Title: sec61al1 (Protein transport protein Sec61 subunit alpha-like 1), Danio rerio

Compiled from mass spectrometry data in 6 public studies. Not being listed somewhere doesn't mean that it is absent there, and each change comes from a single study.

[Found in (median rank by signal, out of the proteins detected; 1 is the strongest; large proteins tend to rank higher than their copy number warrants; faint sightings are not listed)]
liver: rank 420 of 5200 (1 study)
PAC2 cells: rank 790 of 6400 (1 study)
embryo: rank 1100 of 5700 (2 studies, 740 to 1600)
brain: rank 540 of 800 (1 study)
sperm: rank 3200 of 4700 (1 study)